# Neurospora crassa vps10 Vacuolar protein sorting/targeting protein 10

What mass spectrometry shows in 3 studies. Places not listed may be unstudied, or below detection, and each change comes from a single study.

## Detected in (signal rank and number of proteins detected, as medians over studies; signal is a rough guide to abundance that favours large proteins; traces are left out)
mycelium — no. 210 of 3600 (1 study)
cultured cells — no. 1400 of 3200 (2 studies, 1300 to 1500)
conidia — no. 1500 of 3600 (1 study)